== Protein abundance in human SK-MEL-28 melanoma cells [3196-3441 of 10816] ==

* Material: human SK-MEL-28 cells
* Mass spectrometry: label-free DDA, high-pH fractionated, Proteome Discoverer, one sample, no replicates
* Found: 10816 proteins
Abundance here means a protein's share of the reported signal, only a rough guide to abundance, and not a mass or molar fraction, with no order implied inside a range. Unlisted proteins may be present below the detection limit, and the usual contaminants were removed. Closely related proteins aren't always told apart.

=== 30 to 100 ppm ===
{"Symbol": "ABCC1", "Name": "Multidrug resistance-associated protein 1"}
{"Symbol": "ABCC4", "Name": "ATP-binding cassette sub-family C member 4"}
{"Symbol": "ABCC5", "Name": "ATP-binding cassette sub-family C member 5"}
{"Symbol": "ABHD16A", "Name": "Phosphatidylserine lipase ABHD16A"}
{"Symbol": "ABI2", "Name": "Abl interactor 2"}
{"Symbol": "ACBD5", "Name": "Acyl-CoA-binding domain-containing protein 5"}
{"Symbol": "ACSS1", "Name": "Acetyl-coenzyme A synthetase 2-like, mitochondrial"}
{"Symbol": "ACTR1B", "Name": "Beta-centractin"}
{"Symbol": "ACVR2B", "Name": "Activin receptor type-2B"}
{"Symbol": "ADAM9", "Name": "Disintegrin and metalloproteinase domain-containing protein 9"}
{"Symbol": "AGAP3", "Name": "Arf-GAP with GTPase, ANK repeat and PH domain-containing protein 3"}
{"Symbol": "AGPAT5", "Name": "1-acyl-sn-glycerol-3-phosphate acyltransferase epsilon"}
{"Symbol": "AHCYL2", "Name": "Adenosylhomocysteinase 3"}
{"Symbol": "AK5", "Name": "Adenylate kinase isoenzyme 5"}
{"Symbol": "AKAP1", "Name": "A-kinase anchor protein 1, mitochondrial"}
{"Symbol": "AP1S2", "Name": "AP-1 complex subunit sigma-2"}
{"Symbol": "ARFGAP2", "Name": "ADP-ribosylation factor GTPase-activating protein 2"}
{"Symbol": "ARHGAP12", "Name": "Rho GTPase-activating protein 12"}
{"Symbol": "ARHGAP6", "Name": "Rho GTPase-activating protein 6"}
{"Symbol": "ARMC10", "Name": "Armadillo repeat-containing protein 10"}
{"Symbol": "ARMCX3", "Name": "Armadillo repeat-containing X-linked protein 3"}
{"Symbol": "ATAD2", "Name": "ATPase family AAA domain-containing protein 2"}
{"Symbol": "ATP6AP1", "Name": "V-type proton ATPase subunit S1"}
{"Symbol": "ATP7A", "Name": "Copper-transporting ATPase 1"}
{"Symbol": "ATRN", "Name": "Attractin"}
{"Symbol": "AURKA", "Name": "Aurora kinase A"}
{"Symbol": "AVL9", "Name": "Late secretory pathway protein AVL9 homolog"}
{"Symbol": "BCAS3", "Name": "BCAS3 microtubule associated cell migration factor"}
{"Symbol": "BUD31", "Name": "Protein BUD31 homolog"}
{"Symbol": "C11orf68", "Name": "UPF0696 protein C11orf68"}
{"Symbol": "C2CD5", "Name": "C2 domain-containing protein 5"}
{"Symbol": "CARM1", "Name": "Histone-arginine methyltransferase CARM1"}
{"Symbol": "CBL", "Name": "E3 ubiquitin-protein ligase CBL"}
{"Symbol": "CCDC12", "Name": "Coiled-coil domain-containing protein 12"}
{"Symbol": "CCDC9", "Name": "Coiled-coil domain-containing protein 9"}
{"Symbol": "CCND1", "Name": "G1/S-specific cyclin-D1"}
{"Symbol": "CCPG1", "Name": "Cell cycle progression protein 1"}
{"Symbol": "CDC123", "Name": "Translation initiation factor eIF2 assembly protein"}
{"Symbol": "CDK13", "Name": "Cyclin-dependent kinase 13"}
{"Symbol": "CDK7", "Name": "Cyclin-dependent kinase 7"}
{"Symbol": "CDKN2AIP", "Name": "CDKN2A-interacting protein"}
{"Symbol": "CEBPB", "Name": "CCAAT/enhancer-binding protein beta"}
{"Symbol": "CEMIP2", "Name": "Cell surface hyaluronidase CEMIP2"}
{"Symbol": "CERS2", "Name": "Ceramide synthase 2"}
{"Symbol": "CHAF1B", "Name": "Chromatin assembly factor 1 subunit B"}
{"Symbol": "CHMP1A", "Name": "Charged multivesicular body protein 1a"}
{"Symbol": "CISD1", "Name": "CDGSH iron-sulfur domain-containing protein 1"}
{"Symbol": "CKMT1A", "Name": "Creatine kinase U-type, mitochondrial"}
{"Symbol": "CNRIP1", "Name": "CB1 cannabinoid receptor-interacting protein 1"}
{"Symbol": "COQ8B", "Name": "Atypical kinase COQ8B, mitochondrial"}
{"Symbol": "CSTF2", "Name": "Cleavage stimulation factor subunit 2"}
{"Symbol": "CTH", "Name": "Cystathionine gamma-lyase"}
{"Symbol": "CTSH", "Name": "Pro-cathepsin H"}
{"Symbol": "CYP51A1", "Name": "Lanosterol 14-alpha demethylase"}
{"Symbol": "DCAF1", "Name": "DDB1- and CUL4-associated factor 1"}
{"Symbol": "DGCR8", "Name": "Microprocessor complex subunit DGCR8"}
{"Symbol": "DHTKD1", "Name": "2-oxoadipate dehydrogenase complex component E1"}
{"Symbol": "DHX34", "Name": "Probable ATP-dependent RNA helicase DHX34"}
{"Symbol": "DOCK9", "Name": "Dedicator of cytokinesis protein 9"}
{"Symbol": "DPM3", "Name": "Dolichol-phosphate mannosyltransferase subunit 3"}
{"Symbol": "DTD1", "Name": "D-aminoacyl-tRNA deacylase 1"}
{"Symbol": "DUSP11", "Name": "RNA/RNP complex-1-interacting phosphatase"}
{"Symbol": "DYNLT3", "Name": "Dynein light chain Tctex-type 3"}
{"Symbol": "EIF2D", "Name": "Eukaryotic translation initiation factor 2D"}
{"Symbol": "EMC8", "Name": "ER membrane protein complex subunit 8"}
{"Symbol": "ENG", "Name": "Endoglin"}
{"Symbol": "EXOC6B", "Name": "Exocyst complex component 6B"}
{"Symbol": "F11R", "Name": "Junctional adhesion molecule A"}
{"Symbol": "FAM210A", "Name": "Protein FAM210A"}
{"Symbol": "FARP1", "Name": "FERM, ARHGEF and pleckstrin domain-containing protein 1"}
{"Symbol": "FASTKD5", "Name": "FAST kinase domain-containing protein 5, mitochondrial"}
{"Symbol": "FBXO30", "Name": "F-box only protein 30"}
{"Symbol": "FKBP5", "Name": "Peptidyl-prolyl cis-trans isomerase FKBP5"}
{"Symbol": "FLYWCH2", "Name": "FLYWCH family member 2"}
{"Symbol": "FUCA2", "Name": "Plasma alpha-L-fucosidase"}
{"Symbol": "GABARAP", "Name": "Gamma-aminobutyric acid receptor-associated protein"}
{"Symbol": "GALM", "Name": "Galactose mutarotase"}
{"Symbol": "GAS7", "Name": "Growth arrest-specific protein 7"}
{"Symbol": "GATB", "Name": "Glutamyl-tRNA(Gln) amidotransferase subunit B, mitochondrial"}
{"Symbol": "GNAI3", "Name": "Guanine nucleotide-binding protein G(i) subunit alpha-3"}
{"Symbol": "GNB1L", "Name": "Guanine nucleotide-binding protein subunit beta-like protein 1"}
{"Symbol": "GOLGA1", "Name": "Golgin subfamily A member 1"}
{"Symbol": "GPAA1", "Name": "GPI-anchor transamidase component GPAA1"}
{"Symbol": "GRAMD4", "Name": "GRAM domain-containing protein 4"}
{"Symbol": "GTF2E2", "Name": "Transcription initiation factor IIE subunit beta"}
{"Symbol": "HEATR5A", "Name": "HEAT repeat-containing protein 5A"}
{"Symbol": "HECTD4", "Name": "Probable E3 ubiquitin-protein ligase HECTD4"}
{"Symbol": "HELLS", "Name": "Lymphoid-specific helicase"}
{"Symbol": "HELZ", "Name": "Probable helicase with zinc finger domain"}
{"Symbol": "HLA-DPA1", "Name": "HLA class II histocompatibility antigen, DP alpha 1 chain"}
{"Symbol": "HMG20A", "Name": "High mobility group protein 20A"}
{"Symbol": "HMMR", "Name": "Hyaluronan mediated motility receptor"}
{"Symbol": "IBTK", "Name": "Inhibitor of Bruton tyrosine kinase"}
{"Symbol": "IER3IP1", "Name": "Immediate early response 3-interacting protein 1"}
{"Symbol": "IL18", "Name": "Interleukin-18"}
{"Symbol": "IMP3", "Name": "U3 small nucleolar ribonucleoprotein protein IMP3"}
{"Symbol": "IRAK4", "Name": "Interleukin-1 receptor-associated kinase 4"}
{"Symbol": "IREB2", "Name": "Iron-responsive element-binding protein 2"}
{"Symbol": "ITCH", "Name": "E3 ubiquitin-protein ligase Itchy homolog"}
{"Symbol": "ITGA1", "Name": "Integrin alpha-1"}
{"Symbol": "ITPKB", "Name": "Inositol-trisphosphate 3-kinase B"}
{"Symbol": "JAGN1", "Name": "Protein jagunal homolog 1"}
{"Symbol": "JAK1", "Name": "Tyrosine-protein kinase JAK1"}
{"Symbol": "JMY", "Name": "Junction-mediating and -regulatory protein"}
{"Symbol": "KIAA0930", "Name": "Uncharacterized protein KIAA0930"}
{"Symbol": "KMT2A", "Name": "Histone-lysine N-methyltransferase 2A"}
{"Symbol": "KNTC1", "Name": "Kinetochore-associated protein 1"}
{"Symbol": "KPNA6", "Name": "Importin subunit alpha-7"}
{"Symbol": "LLGL1", "Name": "Lethal(2) giant larvae protein homolog 1"}
{"Symbol": "LONP2", "Name": "Lon protease homolog 2, peroxisomal"}
{"Symbol": "LYRM7", "Name": "Complex III assembly factor LYRM7"}
{"Symbol": "MAP3K2", "Name": "Mitogen-activated protein kinase kinase kinase 2"}
{"Symbol": "MARK2", "Name": "Serine/threonine-protein kinase MARK2"}
{"Symbol": "MBD3", "Name": "Methyl-CpG-binding domain protein 3"}
{"Symbol": "MBLAC2", "Name": "Acyl-coenzyme A thioesterase MBLAC2"}
{"Symbol": "MCM3AP", "Name": "Germinal-center associated nuclear protein"}
{"Symbol": "MFAP1", "Name": "Microfibrillar-associated protein 1"}
{"Symbol": "MMAB", "Name": "Corrinoid adenosyltransferase MMAB"}
{"Symbol": "MOCS3", "Name": "Adenylyltransferase and sulfurtransferase MOCS3"}
{"Symbol": "MPG", "Name": "DNA-3-methyladenine glycosylase"}
{"Symbol": "MPP1", "Name": "55 kDa erythrocyte membrane protein"}
{"Symbol": "MPZL1", "Name": "Myelin protein zero-like protein 1"}
{"Symbol": "MRPL16", "Name": "Large ribosomal subunit protein uL16m"}
{"Symbol": "MRPL27", "Name": "Large ribosomal subunit protein bL27m"}
{"Symbol": "MRPS12", "Name": "Small ribosomal subunit protein uS12m"}
{"Symbol": "MRPS18A", "Name": "Large ribosomal subunit protein mL66"}
{"Symbol": "MSH3", "Name": "DNA mismatch repair protein Msh3"}
{"Symbol": "MTA1", "Name": "Metastasis-associated protein MTA1"}
{"Symbol": "MTMR6", "Name": "Phosphatidylinositol-3,5-bisphosphate 3-phosphatase MTMR6"}
{"Symbol": "MTR", "Name": "Methionine synthase"}
{"Symbol": "NAGA", "Name": "Alpha-N-acetylgalactosaminidase"}
{"Symbol": "NARS2", "Name": "Asparaginyl-tRNA synthetase"}
{"Symbol": "NDUFAF3", "Name": "NADH dehydrogenase [ubiquinone] 1 alpha subcomplex assembly factor 3"}
{"Symbol": "NEK7", "Name": "Serine/threonine-protein kinase Nek7"}
{"Symbol": "NELFA", "Name": "Negative elongation factor A"}
{"Symbol": "NF1", "Name": "Neurofibromin"}
{"Symbol": "NFATC2", "Name": "Nuclear factor of activated T-cells, cytoplasmic 2"}
{"Symbol": "NFRKB", "Name": "Nuclear factor related to kappa-B-binding protein"}
{"Symbol": "NRCAM", "Name": "Neuronal cell adhesion molecule"}
{"Symbol": "NRP2", "Name": "Neuropilin-2"}
{"Symbol": "NT5DC3", "Name": "5'-nucleotidase domain-containing protein 3"}
{"Symbol": "NUDCD2", "Name": "NudC domain-containing protein 2"}
{"Symbol": "NUDCD3", "Name": "NudC domain-containing protein 3"}
{"Symbol": "OBSL1", "Name": "Obscurin-like protein 1"}
{"Symbol": "OCRL", "Name": "Inositol polyphosphate 5-phosphatase OCRL"}
{"Symbol": "PAFAH1B2", "Name": "Platelet-activating factor acetylhydrolase IB subunit alpha2"}
{"Symbol": "PALS2", "Name": "Protein PALS2"}
{"Symbol": "PAPOLA", "Name": "Poly(A) polymerase alpha"}
{"Symbol": "PDCD2L", "Name": "Programmed cell death protein 2-like"}
{"Symbol": "PDHX", "Name": "Pyruvate dehydrogenase protein X component, mitochondrial"}
{"Symbol": "PDPK1", "Name": "3-phosphoinositide-dependent protein kinase 1"}
{"Symbol": "PEX19", "Name": "Peroxisomal biogenesis factor 19"}
{"Symbol": "PHC2", "Name": "Polyhomeotic-like protein 2"}
{"Symbol": "PHF10", "Name": "PHD finger protein 10"}
{"Symbol": "PHF5A", "Name": "PHD finger-like domain-containing protein 5A"}
{"Symbol": "PIK3CD", "Name": "Phosphatidylinositol 4,5-bisphosphate 3-kinase catalytic subunit delta isoform"}
{"Symbol": "PIKFYVE", "Name": "1-phosphatidylinositol 3-phosphate 5-kinase"}
{"Symbol": "PIN4", "Name": "Peptidyl-prolyl cis-trans isomerase NIMA-interacting 4"}
{"Symbol": "PLEKHG3", "Name": "Pleckstrin homology domain-containing family G member 3"}
{"Symbol": "PMM1", "Name": "Phosphomannomutase 1"}
{"Symbol": "POGLUT1", "Name": "Protein O-glucosyltransferase 1"}
{"Symbol": "POGLUT3", "Name": "Protein O-glucosyltransferase 3"}
{"Symbol": "POLE3", "Name": "DNA polymerase epsilon subunit 3"}
{"Symbol": "POLR2H", "Name": "DNA-directed RNA polymerases I, II, and III subunit RPABC3"}
{"Symbol": "PPM1B", "Name": "Protein phosphatase 1B"}
{"Symbol": "PPP2R5A", "Name": "Serine/threonine-protein phosphatase 2A 56 kDa regulatory subunit alpha isoform"}
{"Symbol": "PPP3R1", "Name": "Calcineurin subunit B type 1"}
{"Symbol": "PPP6C", "Name": "Serine/threonine-protein phosphatase 6 catalytic subunit"}
{"Symbol": "PQBP1", "Name": "Polyglutamine-binding protein 1"}
{"Symbol": "PREPL", "Name": "Prolyl endopeptidase-like"}
{"Symbol": "PRIM1", "Name": "DNA primase small subunit"}
{"Symbol": "PRXL2A", "Name": "Peroxiredoxin-like 2A"}
{"Symbol": "RAB23", "Name": "Ras-related protein Rab-23"}
{"Symbol": "RAB5B", "Name": "Ras-related protein Rab-5B"}
{"Symbol": "RABAC1", "Name": "Prenylated Rab acceptor protein 1"}
{"Symbol": "RBM42", "Name": "RNA-binding protein 42"}
{"Symbol": "RBM5", "Name": "RNA-binding protein 5"}
{"Symbol": "RBPJ", "Name": "Recombining binding protein suppressor of hairless"}
{"Symbol": "RDH13", "Name": "Retinol dehydrogenase 13"}
{"Symbol": "RNASEH2A", "Name": "Ribonuclease H2 subunit A"}
{"Symbol": "RNF25", "Name": "E3 ubiquitin-protein ligase RNF25"}
{"Symbol": "RNF31", "Name": "E3 ubiquitin-protein ligase RNF31"}
{"Symbol": "RPAP1", "Name": "RNA polymerase II-associated protein 1"}
{"Symbol": "RPTOR", "Name": "Regulatory-associated protein of mTOR"}
{"Symbol": "RTN4IP1", "Name": "NAD(P)H oxidoreductase RTN4IP1, mitochondrial"}
{"Symbol": "SAP30BP", "Name": "SAP30-binding protein"}
{"Symbol": "SCO1", "Name": "Protein SCO1 homolog, mitochondrial"}
{"Symbol": "SEC24B", "Name": "Protein transport protein Sec24B"}
{"Symbol": "SGK1", "Name": "Serine/threonine-protein kinase Sgk1"}
{"Symbol": "SHC1", "Name": "SHC-transforming protein 1"}
{"Symbol": "SHKBP1", "Name": "SH3KBP1-binding protein 1"}
{"Symbol": "SLC2A1", "Name": "Solute carrier family 2, facilitated glucose transporter member 1"}
{"Symbol": "SLC35A4", "Name": "SLC35A4 upstream open reading frame protein"}
{"Symbol": "SLC35F6", "Name": "Solute carrier family 35 member F6"}
{"Symbol": "SMARCD1", "Name": "SWI/SNF-related matrix-associated actin-dependent regulator of chromatin subfamily D member 1"}
{"Symbol": "SNX17", "Name": "Sorting nexin-17"}
{"Symbol": "SPAG1", "Name": "Sperm-associated antigen 1"}
{"Symbol": "SPOUT1", "Name": "28S rRNA (uridine-N(3))-methyltransferase"}
{"Symbol": "SPTY2D1", "Name": "Protein SPT2 homolog"}
{"Symbol": "SRPK1", "Name": "SRSF protein kinase 1"}
{"Symbol": "SRSF10", "Name": "Serine/arginine-rich splicing factor 10"}
{"Symbol": "SSU72", "Name": "RNA polymerase II subunit A C-terminal domain phosphatase SSU72"}
{"Symbol": "STAG2", "Name": "Cohesin subunit SA-2"}
{"Symbol": "STAU2", "Name": "Double-stranded RNA-binding protein Staufen homolog 2"}
{"Symbol": "STX4", "Name": "Syntaxin-4"}
{"Symbol": "SUGP1", "Name": "SURP and G-patch domain-containing protein 1"}
{"Symbol": "TACO1", "Name": "Translational activator of cytochrome c oxidase 1"}
{"Symbol": "TBC1D17", "Name": "TBC1 domain family member 17"}
{"Symbol": "TBC1D22A", "Name": "TBC1 domain family member 22A"}
{"Symbol": "TBC1D23", "Name": "TBC1 domain family member 23"}
{"Symbol": "TDRD3", "Name": "Tudor domain-containing protein 3"}
{"Symbol": "TERF2IP", "Name": "Telomeric repeat-binding factor 2-interacting protein 1"}
{"Symbol": "THNSL1", "Name": "Threonine synthase-like 1"}
{"Symbol": "THUMPD3", "Name": "tRNA (guanine(6)-N(2))-methyltransferase THUMP3"}
{"Symbol": "TK1", "Name": "Thymidine kinase, cytosolic"}
{"Symbol": "TM9SF1", "Name": "Transmembrane 9 superfamily member 1"}
{"Symbol": "TMEM230", "Name": "Transmembrane protein 230"}
{"Symbol": "TOE1", "Name": "Target of EGR1 protein 1"}
{"Symbol": "TOLLIP", "Name": "Toll-interacting protein"}
{"Symbol": "TOM1L2", "Name": "TOM1-like protein 2"}
{"Symbol": "TONSL", "Name": "Tonsoku-like protein"}
{"Symbol": "TOR1A", "Name": "Torsin-1A"}
{"Symbol": "TRAF2", "Name": "TNF receptor-associated factor 2"}
{"Symbol": "TRIM47", "Name": "E3 ubiquitin-protein ligase TRIM47"}
{"Symbol": "TRMT1L", "Name": "tRNA (guanine(27)-N(2))-dimethyltransferase"}
{"Symbol": "TRMU", "Name": "Mitochondrial tRNA-specific 2-thiouridylase 1"}
{"Symbol": "TRUB1", "Name": "Pseudouridylate synthase TRUB1"}
{"Symbol": "TTC27", "Name": "Tetratricopeptide repeat protein 27"}
{"Symbol": "TXLNG", "Name": "Gamma-taxilin"}
{"Symbol": "TYK2", "Name": "Non-receptor tyrosine-protein kinase TYK2"}
{"Symbol": "UBE2H", "Name": "Ubiquitin-conjugating enzyme E2 H"}
{"Symbol": "UBL7", "Name": "Ubiquitin-like protein 7"}
{"Symbol": "UNC119B", "Name": "Protein unc-119 homolog B"}
{"Symbol": "URB2", "Name": "Unhealthy ribosome biogenesis protein 2 homolog"}
{"Symbol": "USP4", "Name": "Ubiquitin carboxyl-terminal hydrolase 4"}
{"Symbol": "UTP11", "Name": "Probable U3 small nucleolar RNA-associated protein 11"}
{"Symbol": "VAMP7", "Name": "Vesicle-associated membrane protein 7"}
{"Symbol": "VIL1", "Name": "Villin-1"}
{"Symbol": "VPS52", "Name": "Vacuolar protein sorting-associated protein 52 homolog"}
{"Symbol": "VPS53", "Name": "Vacuolar protein sorting-associated protein 53 homolog"}
{"Symbol": "WIZ", "Name": "Protein Wiz"}
{"Symbol": "ZC3H18", "Name": "Zinc finger CCCH domain-containing protein 18"}
{"Symbol": "ZCCHC8", "Name": "Zinc finger CCHC domain-containing protein 8"}
{"Symbol": "ZNF318", "Name": "Zinc finger protein 318"}
{"Symbol": "ZNF512", "Name": "Zinc finger protein 512"}
{"Symbol": "ZNRD2", "Name": "Protein ZNRD2"}